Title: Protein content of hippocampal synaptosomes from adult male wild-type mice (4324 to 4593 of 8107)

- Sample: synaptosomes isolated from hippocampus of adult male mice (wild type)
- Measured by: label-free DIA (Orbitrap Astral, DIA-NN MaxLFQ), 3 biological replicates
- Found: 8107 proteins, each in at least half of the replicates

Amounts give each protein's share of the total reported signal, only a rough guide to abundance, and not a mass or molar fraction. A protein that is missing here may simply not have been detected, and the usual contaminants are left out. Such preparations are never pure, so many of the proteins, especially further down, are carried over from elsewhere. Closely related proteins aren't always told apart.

Rank,Symbol,Description,Share (ppm),Seen in,Usual location
4324,Mdm4,Protein Mdm4,8.9,3/3,nucleus
4325,Stx18,Syntaxin-18,8.9,3/3,endoplasmic reticulum and Golgi
4326,Eml4,Echinoderm microtubule-associated protein-like 4,8.9,3/3,cytoplasm and cytoskeleton
4327,Tsc22d2,TSC22 domain family protein 2,8.9,3/3,
4328,Rcbtb1,RCC1 and BTB domain-containing protein 1,8.9,3/3,nucleus
4329,Rabac1,Prenylated Rab acceptor protein 1,8.9,3/3,cell membrane and cytoplasm
4330,Fer,Tyrosine-protein kinase Fer,8.9,3/3,cytoplasm and cytoskeleton
4331,Slc7a2,Cationic amino acid transporter 2,8.9,3/3,cell membrane
4332,C2cd2,C2 domain-containing protein 2,8.8,3/3,membrane
4333,Castor2,Cytosolic arginine sensor for mTORC1 subunit 2,8.8,3/3,cytoplasm and cytosol
4334,Eml6,Echinoderm microtubule-associated protein-like 6,8.8,3/3,cytoplasm and cytoskeleton
4335,Stat3,Signal transducer and activator of transcription 3,8.8,3/3,cytoplasm and nucleus
4336,Fem1c,Protein fem-1 homolog C,8.8,3/3,
4337,Dynlt3,Dynein light chain Tctex-type 3,8.8,3/3,nucleus and cytoplasm
4338,Smpdl3b,Acid sphingomyelinase-like phosphodiesterase 3b,8.8,3/3,secreted and cell membrane
4339,Islr2,Immunoglobulin superfamily containing leucine-rich repeat protein 2,8.8,3/3,cell membrane
4340,Fastkd2,"FAST kinase domain-containing protein 2, mitochondrial",8.8,3/3,mitochondrion
4341,Acap3,,8.8,3/3,
4342,Osbpl3,Oxysterol-binding protein-related protein 3,8.8,3/3,endoplasmic reticulum and cytoplasm
4343,Ankrd50,,8.8,3/3,
4344,Bsdc1,BSD domain-containing protein 1,8.8,3/3,
4345,Rock1,Rho-associated protein kinase 1,8.8,3/3,cytoplasm and cytoskeleton
4346,Ube2g2,Ubiquitin-conjugating enzyme E2 G2,8.8,3/3,endoplasmic reticulum and lipid droplet
4347,Abcf3,ATP-binding cassette sub-family F member 3,8.7,3/3,
4348,Evi5l,,8.7,3/3,
4349,Tut4,Terminal uridylyltransferase 4,8.7,3/3,nucleus and cytoplasm
4350,B4gat1,"Beta-1,4-glucuronyltransferase 1",8.7,3/3,Golgi
4351,Eif2b1,Translation initiation factor eIF2B subunit alpha,8.7,3/3,cytoplasm and cytosol
4352,Ubr5,E3 ubiquitin-protein ligase UBR5,8.7,2/3,nucleus and cytoplasm
4353,Ergic3,Endoplasmic reticulum-Golgi intermediate compartment protein 3,8.7,3/3,endoplasmic reticulum and Golgi
4354,P2rx7,P2X purinoceptor 7,8.7,3/3,cell membrane
4355,Myg1,MYG1 exonuclease,8.7,3/3,nucleus and nucleoplasm
4356,Poglut1,Protein O-glucosyltransferase 1,8.7,3/3,endoplasmic reticulum
4357,Hdgfl3,Hepatoma-derived growth factor-related protein 3,8.7,3/3,nucleus
4358,Pbdc1,Protein PBDC1,8.6,3/3,
4359,Ift22,Intraflagellar transport protein 22 homolog,8.6,3/3,cell projection and cilium
4360,Mrpl58,Large ribosomal subunit protein mL62,8.6,3/3,mitochondrion
4361,Doc2a,Double C2-like domain-containing protein alpha,8.6,3/3,cytoplasmic vesicle and secretory vesicle
4362,Ubxn7,UBX domain-containing protein 7,8.6,3/3,nucleus
4363,Ankrd13d,Ankyrin repeat domain-containing protein 13D,8.6,3/3,cell membrane and late endosome
4364,Snrpa,U1 small nuclear ribonucleoprotein A,8.6,3/3,nucleus
4365,Snrpe,Small nuclear ribonucleoprotein E,8.6,3/3,cytoplasm and cytosol
4366,Swap70,Switch-associated protein 70,8.6,3/3,cytoplasm and cell membrane
4367,Pip4p2,"Type 2 phosphatidylinositol 4,5-bisphosphate 4-phosphatase",8.6,3/3,late endosome membrane and lysosome
4368,Tmem245,Transmembrane protein 245,8.6,3/3,membrane
4369,Cyp2j9,,8.6,3/3,
4370,Fbxo22,F-box only protein 22,8.6,3/3,cytoplasm and myofibril
4371,Lzts3,Leucine zipper putative tumor suppressor 3,8.6,3/3,synapse and postsynaptic density
4372,Dhx57,Putative ATP-dependent RNA helicase DHX57,8.6,3/3,
4373,Pik3cd,"Phosphatidylinositol 4,5-bisphosphate 3-kinase catalytic subunit delta isoform",8.6,3/3,cytoplasm
4374,Ppp1r12b,Protein phosphatase 1 regulatory subunit 12B,8.6,3/3,cytoplasm and cytoskeleton
4375,Patl1,Protein PAT1 homolog 1,8.5,3/3,cytoplasm and p-body
4376,Pnma8b,,8.5,3/3,
4377,Pcdhgb7,,8.5,3/3,
4378,Prps1l1,,8.5,3/3,
4379,Atrn,Attractin,8.5,3/3,cell membrane
4380,Frmd8,FERM domain-containing protein 8,8.5,3/3,cytoplasm and cytosol
4381,Pmm2,Phosphomannomutase 2,8.5,3/3,cytoplasm
4382,Ube2h,Ubiquitin-conjugating enzyme E2 H,8.5,3/3,
4383,Acacb,Acetyl-CoA carboxylase 2,8.5,2/3,mitochondrion
4384,Smim12,Small integral membrane protein 12,8.5,3/3,membrane
4385,Trmt6,tRNA (adenine(58)-N(1))-methyltransferase non-catalytic subunit TRM6,8.5,3/3,nucleus
4386,Actl6b,Actin-like protein 6B,8.5,3/3,nucleus
4387,Ilkap,Integrin-linked kinase-associated serine/threonine phosphatase 2C,8.5,3/3,cytoplasm
4388,Tmcc1,Transmembrane and coiled-coil domains protein 1,8.5,3/3,endoplasmic reticulum
4389,Serpinb9,,8.5,3/3,
4390,Usp35,,8.5,3/3,
4391,Pex11b,Peroxisomal membrane protein 11B,8.5,3/3,peroxisome
4392,Ptprr,Receptor-type tyrosine-protein phosphatase R,8.5,3/3,cell membrane and cytoplasm
4393,Selenow,Selenoprotein W,8.4,3/3,cytoplasm
4394,Iap,,8.4,3/3,
4395,Uap1,UDP-N-acetylhexosamine pyrophosphorylase,8.4,3/3,cytoplasm and cytosol
4396,Commd4,COMM domain-containing protein 4,8.4,3/3,cytoplasm and nucleus
4397,Prpf4,U4/U6 small nuclear ribonucleoprotein Prp4,8.4,3/3,nucleus
4398,Cx3cr1,CX3C chemokine receptor 1,8.4,3/3,cell membrane
4399,Ap5z1,AP-5 complex subunit zeta-1,8.4,3/3,cytoplasm and nucleus
4400,Rabgap1l,Rab GTPase-activating protein 1-like,8.4,3/3,early endosome and Golgi
4401,Syap1,Synapse-associated protein 1,8.4,3/3,cytoplasm and perinuclear region
4402,Cd151,CD151 antigen,8.4,3/3,cell membrane
4403,Lrrc8b,Volume-regulated anion channel subunit LRRC8B,8.4,3/3,cell membrane and endoplasmic reticulum
4404,Frmpd4,FERM and PDZ domain-containing protein 4,8.4,3/3,cell projection and dendritic spine
4405,H2az1/H2az2,Histone H2A.Z,8.4,3/3,nucleus and chromosome
4406,Cog2,Conserved oligomeric Golgi complex subunit 2,8.4,3/3,Golgi
4407,Cds1,Phosphatidate cytidylyltransferase 1,8.4,3/3,endoplasmic reticulum
4408,Kcnj16,Inward rectifier potassium channel 16,8.4,3/3,membrane and basolateral cell membrane
4409,Tor1b,Torsin-1B,8.4,3/3,endoplasmic reticulum and nucleus
4410,Bltp3b,Bridge-like lipid transfer protein family member 3B,8.3,3/3,cytoplasm and cytosol
4411,Nudt18,8-oxo-dGDP phosphatase NUDT18,8.3,3/3,
4412,Plekhb1,Pleckstrin homology domain-containing family B member 1,8.3,3/3,membrane and cytoplasm
4413,Lrrc4,Leucine-rich repeat-containing protein 4,8.3,3/3,membrane and postsynaptic cell membrane
4414,Mrps14,Small ribosomal subunit protein uS14m,8.3,3/3,mitochondrion
4415,Sra1,Steroid receptor RNA activator 1,8.3,3/3,nucleus and cytoplasm
4416,Entpd5,Ectonucleoside triphosphate diphosphohydrolase 5,8.3,3/3,endoplasmic reticulum and secreted
4417,Sh2d5,SH2 domain-containing protein 5,8.3,3/3,postsynaptic density
4418,Nat8l,N-acetylaspartate synthetase,8.3,3/3,cytoplasm and microsome membrane
4419,Lpar1,Lysophosphatidic acid receptor 1,8.3,3/3,cell surface and cell membrane
4420,Trim65,E3 ubiquitin-protein ligase TRIM65,8.3,3/3,cytoplasm
4421,Ulk1,Serine/threonine-protein kinase ULK1,8.3,3/3,cytoplasm and cytosol
4422,Ranbp9,Ran-binding protein 9,8.3,3/3,cytoplasm and cell membrane
4423,Usp4,Ubiquitin carboxyl-terminal hydrolase 4,8.3,3/3,cytoplasm and nucleus
4424,Zfyve27,Protrudin,8.3,3/3,recycling endosome membrane and endoplasmic reticulum
4425,Olfm2,Noelin-2,8.3,3/3,secreted and synapse
4426,Plpp1,Phospholipid phosphatase 1,8.3,3/3,cell membrane and apical cell membrane
4427,Farp2,"FERM, ARHGEF and pleckstrin domain-containing protein 2",8.3,3/3,
4428,Psd2,PH and SEC7 domain-containing protein 2,8.3,3/3,cell membrane and cell projection
4429,Fam91a1,Protein FAM91A1,8.2,3/3,Golgi and cytoplasmic vesicle
4430,Pzp,Pregnancy zone protein,8.2,3/3,secreted
4431,Syvn1,E3 ubiquitin-protein ligase synoviolin,8.2,3/3,endoplasmic reticulum
4432,Puf60,Poly(U)-binding-splicing factor PUF60,8.2,3/3,nucleus
4433,Ankrd46,Ankyrin repeat domain-containing protein 46,8.2,3/3,membrane
4434,Pcp4,Calmodulin regulator protein PCP4,8.2,3/3,
4435,Fbxl15,F-box/LRR-repeat protein 15,8.2,3/3,cytoplasm
4436,Acad11,Acyl-CoA dehydrogenase family member 11,8.2,3/3,peroxisome and mitochondrion
4437,Ralbp1,RalA-binding protein 1,8.2,3/3,cell membrane and cytoplasm
4438,Csad,Cysteine sulfinic acid decarboxylase,8.2,3/3,
4439,Otud6b,Deubiquitinase OTUD6B,8.2,3/3,
4440,Rbm39,RNA-binding protein 39,8.2,3/3,nucleus
4441,Smg7,Nonsense-mediated mRNA decay factor SMG7,8.2,3/3,cytoplasm and nucleus
4442,Pdxdc1,Pyridoxal-dependent decarboxylase domain-containing protein 1,8.2,3/3,
4443,Epha7,Ephrin type-A receptor 7,8.2,3/3,cell membrane
4444,Slc35e1,Solute carrier family 35 member E1,8.2,3/3,membrane
4445,Ddrgk1,DDRGK domain-containing protein 1,8.2,3/3,endoplasmic reticulum
4446,Ddi2,Protein DDI1 homolog 2,8.1,3/3,cytoplasm and cytosol
4447,Golga1,Golgin subfamily A member 1,8.1,3/3,Golgi and cytoplasmic vesicle
4448,Nudcd1,NudC domain-containing protein 1,8.1,3/3,cytoplasm and nucleus
4449,Nudt16,U8 snoRNA-decapping enzyme,8.1,3/3,nucleus and nucleolus
4450,Lrrc8d,Volume-regulated anion channel subunit LRRC8D,8.1,3/3,cell membrane and endoplasmic reticulum
4451,Fam151b,Protein FAM151B,8.1,3/3,
4452,Slc25a24,Mitochondrial adenyl nucleotide antiporter SLC25A24,8.1,3/3,mitochondrion
4453,Tmcc3,Transmembrane and coiled-coil domain protein 3,8.1,3/3,endoplasmic reticulum
4454,Jakmip1,Janus kinase and microtubule-interacting protein 1,8.1,3/3,cytoplasm and cytoskeleton
4455,Crybb1,Beta-crystallin B1,8.1,3/3,
4456,Man1a2,"Mannosyl-oligosaccharide 1,2-alpha-mannosidase IB",8.1,3/3,Golgi
4457,Rbck1,RanBP-type and C3HC4-type zinc finger-containing protein 1,8.1,3/3,
4458,Osbpl9,Oxysterol-binding protein-related protein 9,8.1,3/3,late endosome membrane and Golgi
4459,Mia2,Melanoma inhibitory activity protein 2,8.1,3/3,endoplasmic reticulum
4460,Chga,Chromogranin-A,8.1,3/3,cytoplasmic vesicle and secretory vesicle
4461,Galk2,N-acetylgalactosamine kinase,8.1,3/3,
4462,Ppp1r37,Protein phosphatase 1 regulatory subunit 37,8.1,3/3,
4463,Galnt9,,8,3/3,
4464,Bzw2,,8,3/3,
4465,Clmp,CXADR-like membrane protein,8,3/3,cell junction and tight junction
4466,Pank4,4'-phosphopantetheine phosphatase,8,3/3,cytoplasm
4467,Cpne8,Copine-8,8,3/3,
4468,Nucb2,Nucleobindin-2,8,3/3,cytoplasm and perikaryon
4469,Spcs3,Signal peptidase complex subunit 3,8,3/3,endoplasmic reticulum
4470,Ssu72,RNA polymerase II subunit A C-terminal domain phosphatase SSU72,8,3/3,nucleus and cytoplasm
4471,Tmem214,Transmembrane protein 214,8,3/3,endoplasmic reticulum
4472,Stam2,Signal transducing adapter molecule 2,8,3/3,cytoplasm and early endosome membrane
4473,Ndn,Necdin,8,3/3,cytoplasm and nucleus
4474,Mob1b,MOB kinase activator 1B,8,3/3,cytoplasm and nucleus
4475,Lims1,LIM and senescent cell antigen-like-containing domain protein 1,8,3/3,cell junction and focal adhesion
4476,Wdr81,WD repeat-containing protein 81,8,3/3,early endosome membrane and late endosome membrane
4477,Tmem94,Transmembrane protein 94,8,3/3,endoplasmic reticulum
4478,Znf622,Cytoplasmic 60S subunit biogenesis factor ZNF622,8,3/3,cytoplasm and nucleus
4479,Uckl1,Uridine-cytidine kinase-like 1,8,3/3,cytoplasm and nucleus
4480,Astn2,Astrotactin-2,7.9,3/3,membrane and perikaryon
4481,Cdkn2aip,CDKN2A-interacting protein,7.9,3/3,nucleus and nucleoplasm
4482,Ddhd1,Phospholipase DDHD1,7.9,3/3,cytoplasm
4483,Cdc23,Cell division cycle protein 23 homolog,7.9,3/3,
4484,Dapk1,Death-associated protein kinase 1,7.9,3/3,
4485,Nos1ap,Carboxyl-terminal PDZ ligand of neuronal nitric oxide synthase protein,7.9,3/3,cell projection and filopodium
4486,Ahnak,,7.9,3/3,
4487,Mrpl43,Large ribosomal subunit protein mL43,7.9,3/3,mitochondrion
4488,Fam98a,Protein FAM98A,7.9,3/3,
4489,Smad4,Mothers against decapentaplegic homolog 4,7.9,3/3,cytoplasm and nucleus
4490,Ccnyl1,Cyclin-Y-like protein 1,7.9,3/3,cell membrane
4491,Lrfn2,Leucine-rich repeat and fibronectin type-III domain-containing protein 2,7.9,3/3,membrane and synapse
4492,Osgep,tRNA N6-adenosine threonylcarbamoyltransferase,7.9,3/3,cytoplasm and nucleus
4493,Cnot7,CCR4-NOT transcription complex subunit 7,7.9,3/3,nucleus and cytoplasm
4494,Ears2,"Nondiscriminating glutamyl-tRNA synthetase EARS2, mitochondrial",7.9,3/3,mitochondrion
4495,Phospho1,Phosphoethanolamine/phosphocholine phosphatase,7.9,3/3,extracellular vesicle
4496,Tpmt,Thiopurine S-methyltransferase,7.9,3/3,cytoplasm
4497,Rprd1a,Regulation of nuclear pre-mRNA domain-containing protein 1A,7.9,3/3,nucleus
4498,Neto1,Neuropilin and tolloid-like protein 1,7.8,3/3,membrane and postsynaptic density membrane
4499,Mef2d,Myocyte-specific enhancer factor 2D,7.8,3/3,nucleus
4500,Ganc,Neutral alpha-glucosidase C,7.8,3/3,
4501,Ttc3,E3 ubiquitin-protein ligase TTC3,7.8,3/3,nucleus and cytoplasm
4502,Afg3l1,Mitochondrial inner membrane m-AAA protease component AFG3L1,7.8,3/3,mitochondrion
4503,Strada,STE20-related kinase adapter protein alpha,7.8,3/3,nucleus and cytoplasm
4504,Dstyk,Dual serine/threonine and tyrosine protein kinase,7.8,3/3,cytoplasm and cell membrane
4505,Cbx3,Chromobox protein homolog 3,7.8,3/3,nucleus
4506,Rell1,RELT-like protein 1,7.8,3/3,cell membrane
4507,Ccdc25,Coiled-coil domain-containing protein 25,7.8,3/3,cell membrane and endomembrane system
4508,Spata2,Spermatogenesis-associated protein 2,7.8,3/3,cytoplasm and nucleus
4509,Smarcb1,SWI/SNF-related matrix-associated actin-dependent regulator of chromatin subfamily B member 1,7.8,3/3,nucleus
4510,Ptgs1,Prostaglandin G/H synthase 1,7.8,3/3,microsome membrane and endoplasmic reticulum
4511,Smarca2,SWI/SNF-related matrix-associated actin-dependent regulator of chromatin subfamily A member 2,7.8,3/3,nucleus
4512,Cpeb3,Cytoplasmic polyadenylation element-binding protein 3,7.8,3/3,cytoplasm and nucleus
4513,Shf,SH2 domain-containing adapter protein F,7.8,3/3,
4514,Slc25a35,Solute carrier family 25 member 35,7.8,3/3,mitochondrion
4515,Pxmp2,Peroxisomal membrane protein 2,7.8,3/3,peroxisome
4516,Nav3,Neuron navigator 3,7.8,3/3,nucleus
4517,Rnf34,E3 ubiquitin-protein ligase RNF34,7.8,3/3,cell membrane and endomembrane system
4518,Clcn7,H(+)/Cl(-) exchange transporter 7,7.7,3/3,lysosome
4519,Mtrf1l,"Peptide chain release factor 1-like, mitochondrial",7.7,3/3,mitochondrion
4520,Slc25a28,Mitoferrin-2,7.7,3/3,mitochondrion
4521,Clip3,CAP-Gly domain-containing linker protein 3,7.7,3/3,cell membrane and cytoplasm
4522,Nkiras1,NF-kappa-B inhibitor-interacting Ras-like protein 1,7.7,3/3,cytoplasm
4523,Tmem151a,Transmembrane protein 151A,7.7,3/3,endoplasmic reticulum and cell projection
4524,Ctif,CBP80/20-dependent translation initiation factor,7.7,3/3,cytoplasm and perinuclear region
4525,Nyap1,Neuronal tyrosine-phosphorylated phosphoinositide-3-kinase adapter 1,7.7,3/3,
4526,Wdr91,WD repeat-containing protein 91,7.7,3/3,early endosome membrane and late endosome membrane
4527,Ddr1,Epithelial discoidin domain-containing receptor 1,7.7,3/3,cell membrane
4528,Mpdz,Multiple PDZ domain protein,7.7,3/3,cell membrane and apical cell membrane
4529,Tacc2,Transforming acidic coiled-coil-containing protein 2,7.7,3/3,cytoplasm and nucleus
4530,Gpcpd1,Glycerophosphocholine phosphodiesterase GPCPD1,7.7,3/3,cytoplasm and cytosol
4531,Asic1,Acid-sensing ion channel 1,7.7,3/3,cell membrane and postsynaptic cell membrane
4532,Ncbp2as2,,7.7,3/3,
4533,Tagln2,Transgelin-2,7.7,3/3,
4534,Tmem126b,"Complex I assembly factor TMEM126B, mitochondrial",7.6,3/3,mitochondrion
4535,Unc79,Protein unc-79 homolog,7.6,3/3,cell membrane
4536,Nudt19,Acyl-coenzyme A diphosphatase NUDT19,7.6,3/3,peroxisome
4537,Fermt3,Fermitin family homolog 3,7.6,3/3,cell projection and podosome
4538,Wwp1,NEDD4-like E3 ubiquitin-protein ligase WWP1,7.6,3/3,cytoplasm and cell membrane
4539,Ube2e3,Ubiquitin-conjugating enzyme E2 E3,7.6,3/3,nucleus and cytoplasm
4540,Tubgcp2,Gamma-tubulin complex component 2,7.6,3/3,cytoplasm and cytoskeleton
4541,Gcsh,"Glycine cleavage system H protein, mitochondrial",7.6,3/3,mitochondrion
4542,Cavin1,Caveolae-associated protein 1,7.6,3/3,membrane and caveola
4543,Arl6,ADP-ribosylation factor-like protein 6,7.6,3/3,cell projection and cilium membrane
4544,Vps37c,Vacuolar protein sorting-associated protein 37C,7.6,3/3,late endosome membrane
4545,Tns1,Tensin-1,7.6,3/3,cell surface and cell junction
4546,Gale,UDP-glucose 4-epimerase,7.6,3/3,
4547,Serpina1a,Alpha-1-antitrypsin 1-1,7.6,3/3,secreted
4548,Scn4b,Sodium channel regulatory subunit beta-4,7.6,3/3,cell membrane
4549,Cd109,CD109 antigen,7.6,3/3,cell membrane
4550,Crtc3,CREB-regulated transcription coactivator 3,7.6,3/3,nucleus and cytoplasm
4551,Actmap,Actin maturation protease,7.6,2/3,cytoplasm
4552,Sf3b3,Splicing factor 3B subunit 3,7.6,3/3,nucleus
4553,Dennd10,DENN domain-containing protein 10,7.6,3/3,late endosome
4554,Far1,Fatty acyl-CoA reductase 1,7.6,3/3,peroxisome
4555,Sf3b2,Splicing factor 3B subunit 2,7.6,3/3,nucleus
4556,Dennd1a,DENN domain-containing protein 1A,7.6,3/3,cytoplasmic vesicle and clathrin-coated vesicle membrane
4557,Dcaf11,DDB1- and CUL4-associated factor 11,7.5,3/3,
4558,Borcs5,BLOC-1-related complex subunit 5,7.5,3/3,lysosome
4559,Lgals8,Galectin-8,7.5,3/3,cytoplasmic vesicle and cytoplasm
4560,Dop1a,Protein DOP1A,7.5,3/3,Golgi
4561,Sf3a1,Splicing factor 3A subunit 1,7.5,3/3,nucleus
4562,Tmem186,Transmembrane protein 186,7.5,3/3,mitochondrion
4563,Sh2d3c,SH2 domain-containing protein 3C,7.5,3/3,cytoplasm and cell membrane
4564,Lifr,Leukemia inhibitory factor receptor,7.5,3/3,cell membrane and secreted
4565,Nhlrc2,NHL repeat-containing protein 2,7.5,3/3,cytoplasm and cytosol
4566,Gfra1,GDNF family receptor alpha-1,7.5,3/3,cell membrane and Golgi
4567,Fut8,"Alpha-(1,6)-fucosyltransferase",7.5,3/3,Golgi
4568,Flnb,Filamin-B,7.5,3/3,cytoplasm and cell cortex
4569,Usp25,Ubiquitin carboxyl-terminal hydrolase 25,7.5,3/3,cytoplasm and nucleus
4570,Gopc,Golgi-associated PDZ and coiled-coil motif-containing protein,7.5,3/3,cytoplasm and Golgi
4571,Phlpp1,PH domain leucine-rich repeat-containing protein phosphatase 1,7.5,3/3,cytoplasm and membrane
4572,Ipo11,Importin-11,7.4,3/3,cytoplasm and nucleus
4573,Csmd1,CUB and sushi domain-containing protein 1,7.4,3/3,membrane
4574,Dcaf8,DDB1- and CUL4-associated factor 8,7.4,3/3,nucleus and cytoplasm
4575,Stau1,Double-stranded RNA-binding protein Staufen homolog 1,7.4,3/3,cytoplasm and rough endoplasmic reticulum
4576,Pik3cb,"Phosphatidylinositol 4,5-bisphosphate 3-kinase catalytic subunit beta isoform",7.4,3/3,cytoplasm and nucleus
4577,Mrps18b,Small ribosomal subunit protein mS40,7.4,3/3,mitochondrion
4578,Spata2l,Spermatogenesis-associated protein 2-like protein,7.4,3/3,
4579,Acss3,"Acyl-CoA synthetase short-chain family member 3, mitochondrial",7.4,3/3,mitochondrion
4580,Hsbp1,Heat shock factor-binding protein 1,7.4,3/3,nucleus
4581,Slc35g2,Solute carrier family 35 member G2,7.4,3/3,cell membrane and cytoplasmic vesicle
4582,Aktip,AKT-interacting protein,7.4,3/3,cytoplasm and cell membrane
4583,Spon1,Spondin-1,7.4,3/3,secreted and extracellular space
4584,Washc2,WASH complex subunit 2,7.4,3/3,early endosome membrane and cell membrane
4585,Stmn2,Stathmin-2,7.4,3/3,cytoplasm and perinuclear region
4586,Tmem41b,Transmembrane protein 41B,7.4,3/3,endoplasmic reticulum and endomembrane system
4587,Abraxas2,BRISC complex subunit Abraxas 2,7.4,3/3,cytoplasm and nucleus
4588,Chmp1b2,Charged multivesicular body protein 1B2,7.4,3/3,cytoplasm and cytosol
4589,Tmem62,Transmembrane protein 62,7.4,3/3,membrane
4590,Aagab,Alpha- and gamma-adaptin-binding protein p34,7.4,3/3,cytoplasm and cytosol
4591,Nipal3,NIPA-like protein 3,7.3,3/3,membrane
4592,Slc35f6,Solute carrier family 35 member F6,7.3,3/3,mitochondrion and lysosome
4593,Snrpg,Small nuclear ribonucleoprotein G,7.3,3/3,cytoplasm and cytosol